Title: ER membranes immunoisolated via tagged Rtn1 from Saccharomyces cerevisiae (1 to 204 of 1638)

Membranes were purified from yeast by differential centrifugation, and ER-derived vesicles were then captured through a FLAG-tagged version of the ER-shaping reticulon Rtn1. This approach aims to yield ER membranes pure enough for lipid and protein composition studies.

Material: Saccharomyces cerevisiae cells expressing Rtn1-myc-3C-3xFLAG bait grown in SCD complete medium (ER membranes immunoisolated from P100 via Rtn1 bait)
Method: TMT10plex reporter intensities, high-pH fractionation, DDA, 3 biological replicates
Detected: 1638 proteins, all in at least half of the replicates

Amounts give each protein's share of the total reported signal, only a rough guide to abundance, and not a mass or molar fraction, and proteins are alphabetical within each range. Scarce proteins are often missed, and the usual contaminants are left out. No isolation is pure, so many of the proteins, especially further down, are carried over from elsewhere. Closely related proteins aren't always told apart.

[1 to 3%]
gene_name,accession,known_location
KAR2,P16474,endoplasmic reticulum
TCB3,Q03640,cell membrane and endoplasmic reticulum

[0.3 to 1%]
gene,accession,known_location
ALG11,P53954,endoplasmic reticulum
BBC1,P47068,cytoplasm and cytoskeleton
CHO2,P05374,endoplasmic reticulum
DPM1,P14020,endoplasmic reticulum
EMC1,P25574,endoplasmic reticulum
ERG11,P10614,endoplasmic reticulum
ERG26,P53199,endoplasmic reticulum
ERG5,P54781,endoplasmic reticulum
ERG6,P25087,microsome and mitochondrion
ERO1,Q03103,endoplasmic reticulum
FMP27,Q06179,cell membrane and endoplasmic reticulum
GSF2,Q04697,endoplasmic reticulum
IST2,P38250,cell membrane
LCB1,P25045,cytoplasm and endoplasmic reticulum
LCB2,P40970,cytoplasm and endoplasmic reticulum
LHS1,P36016,endoplasmic reticulum
NCP1,P16603,endoplasmic reticulum and mitochondrion
NVJ2,Q06833,endoplasmic reticulum and nucleus
PDI1,P17967,endoplasmic reticulum
PEX30,Q06169,peroxisome
PHO88,P38264,endoplasmic reticulum and mitochondrion
PMT1,P33775,endoplasmic reticulum
PMT2,P31382,endoplasmic reticulum
POM152,P39685,nucleus and nuclear pore complex
SAC1,P32368,endoplasmic reticulum and Golgi
SCS2,P40075,endoplasmic reticulum and nucleus
SEC63,P14906,endoplasmic reticulum and nucleus
SEY1,Q99287,endoplasmic reticulum
SHE10,P53075,mitochondrion
SLC1,P33333,lipid droplet
SPF1,P39986,endoplasmic reticulum
SRP101,P32916,endoplasmic reticulum
TCB1,Q12466,cell membrane and endoplasmic reticulum
TCB2,P48231,cell membrane and endoplasmic reticulum
TYW1,Q08960,endoplasmic reticulum
YET1,P35723,endoplasmic reticulum
YET3,Q07451,endoplasmic reticulum
YOP1,Q12402,endoplasmic reticulum and Golgi

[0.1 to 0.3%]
gene_name,protein_id,known_location
ALE1,Q08548,endoplasmic reticulum
ALG1,P16661,endoplasmic reticulum
ALG12,P53730,endoplasmic reticulum
ALG2,P43636,endoplasmic reticulum
ALG5,P40350,endoplasmic reticulum
ALG9,P53868,endoplasmic reticulum
ARE2,P53629,endoplasmic reticulum
AYR1,P40471,lipid droplet and mitochondrion
BIG1,P38813,endoplasmic reticulum
CBF5,P33322,nucleus and nucleolus
CBR1,P38626,mitochondrion
CDS1,P38221,endoplasmic reticulum and cytoplasmic vesicle
CIC1,P38779,nucleus and nucleolus
COY1,P34237,Golgi
CPT1,P17898,microsome membrane and endoplasmic reticulum
CWH41,P53008,endoplasmic reticulum
CWH43,P25618,cell membrane and endoplasmic reticulum
CYB5,P40312,endoplasmic reticulum and microsome membrane
DBP3,P20447,nucleus and nucleolus
DJP1,P40564,cytoplasm
DNF1,P32660,cell membrane and endosome membrane
DPL1,Q05567,endoplasmic reticulum
EBP2,P36049,nucleus and nucleolus
EDE1,P34216,cytoplasm
EHT1,P38295,
ELO2,P25358,endoplasmic reticulum
EMC2,P47133,endoplasmic reticulum
ERG1,P32476,microsome membrane and endoplasmic reticulum
ERG27,Q12452,endoplasmic reticulum and lipid droplet
ERG29,P40207,endoplasmic reticulum
ERG3,P32353,endoplasmic reticulum
ERG4,P25340,endoplasmic reticulum
ERG9,P29704,endoplasmic reticulum and microsome
ERJ5,P43613,endoplasmic reticulum
ERP5,P38819,endoplasmic reticulum
ERV25,P54837,endoplasmic reticulum and Golgi
ERV46,P39727,endoplasmic reticulum and Golgi
ESC1,Q03661,nucleus
FAA1,P30624,lipid droplet and cell membrane
FAR8,Q05040,cytoplasm and endoplasmic reticulum
GAS1,P22146,cell membrane and secreted
GCN1,P33892,cytoplasm
GET2,P40056,endoplasmic reticulum and Golgi
GET3,Q12154,cytoplasm and endoplasmic reticulum
GNP1,P48813,mitochondrion
GPI16,P38875,endoplasmic reticulum
GPT2,P36148,lipid droplet and endoplasmic reticulum
GTB1,Q04924,endoplasmic reticulum
GUP1,P53154,cell membrane and endoplasmic reticulum
HFD1,Q04458,lipid droplet and mitochondrion
HLJ1,P48353,
HMG1,P12683,endoplasmic reticulum and nucleus
HRD3,Q05787,endoplasmic reticulum
IFA38,P38286,endoplasmic reticulum
ILM1,P47155,endoplasmic reticulum
IRC22,P40006,endoplasmic reticulum
KRE5,P22023,endoplasmic reticulum
KTR6,P54070,membrane
LAM1,P38851,mitochondrion and endoplasmic reticulum
LAM4,P38800,endoplasmic reticulum
LAM5,P43560,endoplasmic reticulum
LNP1,P38878,endoplasmic reticulum
LRO1,P40345,endoplasmic reticulum and nucleus
MAK21,Q12176,nucleus and nucleolus
MCD4,P36051,endoplasmic reticulum and Golgi
MDN1,Q12019,nucleus and nucleolus
MNN11,P46985,Golgi
MNN2,P38069,Golgi
MNS1,P32906,endoplasmic reticulum
MPD2,Q99316,endoplasmic reticulum
MSC1,Q03104,
MSC3,Q05812,cell membrane
MSC7,P38694,endoplasmic reticulum
NNF2,P53253,endoplasmic reticulum
NOP1,P15646,nucleus and nucleolus
NOP56,Q12460,nucleus and nucleolus
NOP58,Q12499,nucleus and nucleolus
NOP7,P53261,nucleus and nucleolus
NSG1,P38837,endoplasmic reticulum
NSG2,P53898,endoplasmic reticulum
NSR1,P27476,nucleus and nucleolus
NTE1,Q04958,endoplasmic reticulum and lipid droplet
NUM1,Q00402,bud tip
NUS1,Q12063,endoplasmic reticulum and lipid droplet
OLE1,P21147,endoplasmic reticulum
OPI1,P21957,endoplasmic reticulum and nucleus
OSH2,Q12451,cell membrane and endoplasmic reticulum
OSH6,Q02201,cytoplasm and cell membrane
OSM1,P21375,mitochondrion
OST1,P41543,endoplasmic reticulum
PBR1,P53878,endoplasmic reticulum
PDR5,P33302,cell membrane
PEP1,P32319,Golgi and prevacuolar compartment membrane
PET9,P18239,mitochondrion
PGA3,Q12746,cell membrane and endoplasmic reticulum
PKR1,Q03880,endoplasmic reticulum
PMA1,P05030,cell membrane
PMT3,P47190,endoplasmic reticulum
PMT4,P46971,endoplasmic reticulum
PRP43,P53131,nucleus
PSG1,P36081,Golgi and cytoplasmic vesicle
PTH2,P34222,cytoplasm
RAS2,P01120,cell membrane
ROT2,P38138,endoplasmic reticulum
RPA49,Q01080,nucleus and nucleolus
RPS3,P05750,cytoplasm
RRP5,Q05022,nucleus and nucleolus
RTN2,Q12443,endoplasmic reticulum
SBH1,P52870,endoplasmic reticulum
SBH2,P52871,endoplasmic reticulum
SCJ1,P25303,endoplasmic reticulum
SCS7,Q03529,endoplasmic reticulum
SCT1,P32784,endoplasmic reticulum
SEC12,P11655,endoplasmic reticulum and Golgi
SEC20,P28791,endoplasmic reticulum
SEC4,P07560,cytoplasmic vesicle and secretory vesicle membrane
SEC61,P32915,endoplasmic reticulum
SEC62,P21825,endoplasmic reticulum
SEC66,P33754,endoplasmic reticulum
SEC7,P11075,cytoplasm and Golgi
SEC72,P39742,cytoplasm
SED4,P25365,endoplasmic reticulum and Golgi
SEG2,P34250,cell membrane
SHR3,Q02774,endoplasmic reticulum
SIP3,P38717,endoplasmic reticulum
SLA1,P32790,nucleus and cell membrane
SOP4,P39543,endoplasmic reticulum
SPC2,Q04969,endoplasmic reticulum
SRP102,P36057,endoplasmic reticulum
SRP40,P32583,
SSH1,P38353,endoplasmic reticulum
SSM4,P40318,endoplasmic reticulum and nucleus
SSS1,P35179,endoplasmic reticulum
STE24,P47154,endoplasmic reticulum
STT3,P39007,endoplasmic reticulum
SUR2,P38992,endoplasmic reticulum
SWP1,Q02795,endoplasmic reticulum
SYP1,P25623,bud neck
TED1,P40533,endoplasmic reticulum
TIP20,P33891,endoplasmic reticulum
TOM70,P07213,mitochondrion
TOM71,P38825,mitochondrion
TRM1,P15565,mitochondrion and nucleus
UBC6,P33296,endoplasmic reticulum
UBX2,Q04228,endoplasmic reticulum
URA2,P07259,cytoplasm
USA1,Q03714,endoplasmic reticulum
VOA1,P53262,vacuole and endoplasmic reticulum
VTC3,Q02725,vacuole and cytoplasm
WBP1,P33767,endoplasmic reticulum
YBT1,P32386,vacuole
YEL043W,P32618,
YGL140C,P53120,membrane
YGR026W,P53217,cell membrane
YHR045W,P38775,membrane
YJU3,P28321,lipid droplet and cytoplasm
YKL018C-A,Q3E7A7,cytoplasm
YNR021W,P53723,endoplasmic reticulum
YPR114W,Q06107,endoplasmic reticulum
YPT1,P01123,endoplasmic reticulum and Golgi
YPT31,P38555,Golgi
YPT7,P32939,late endosome and vacuole
YSP2,Q06681,mitochondrion and endoplasmic reticulum
YTM1,Q12024,nucleus and nucleolus

ER proteins lead the list: the luminal chaperone KAR2, DPM1, the tricalbins, SEY1 and YOP1, the translocon partners SEC62 and SEC63, and many ergosterol (ERG1, ERG3, ERG5, ERG6, ERG11, ERG26) and sphingolipid (LCB1, LCB2) biosynthetic enzymes.